== Oryza sativa Os01g0279200, COP9 signalosome complex subunit 2 ==

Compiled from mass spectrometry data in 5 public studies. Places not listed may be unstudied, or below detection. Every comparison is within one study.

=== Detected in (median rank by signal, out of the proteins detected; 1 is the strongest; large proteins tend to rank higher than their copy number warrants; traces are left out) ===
• shoot; no. 1400 of 4300 (1 study)
• seed; no. 2000 of 6000 (1 study)
• shoot (Oryza sativa with Rhizoctonia solani); no. 1700 of 4300 (1 study)
• leaf; no. 3000 of 7700 (4 studies, 1500 to 4800)